HSP90B1 – HATPase_c domain-containing protein, Cavia porcellus

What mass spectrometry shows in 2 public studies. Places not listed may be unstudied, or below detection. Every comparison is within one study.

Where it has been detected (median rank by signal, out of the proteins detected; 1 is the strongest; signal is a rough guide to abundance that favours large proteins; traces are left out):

- choroid	rank 17 of 6700 (1 study)
- sclera	rank 17 of 6100 (1 study)
- retina	rank 44 of 6600 (1 study)
- cochlea	rank 96 of 1300 (1 study)